## I79_002399 (protein disulfide-isomerase), Cricetulus griseus

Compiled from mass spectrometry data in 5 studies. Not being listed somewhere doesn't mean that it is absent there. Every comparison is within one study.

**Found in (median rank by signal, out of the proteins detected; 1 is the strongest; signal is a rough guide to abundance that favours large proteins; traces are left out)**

* CHO-K1GS cells: rank 40 of 4700 (1 study)
* CHO-K1 cells: rank 210 of 4400 (3 studies, 69 to 550)

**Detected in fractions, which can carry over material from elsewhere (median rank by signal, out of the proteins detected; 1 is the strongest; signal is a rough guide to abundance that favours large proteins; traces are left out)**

* CHO cells, subcellular fractions pooled: rank 110 of 4600 (1 study)
* CHO cells, culture medium: rank 100 of 1400 (1 study)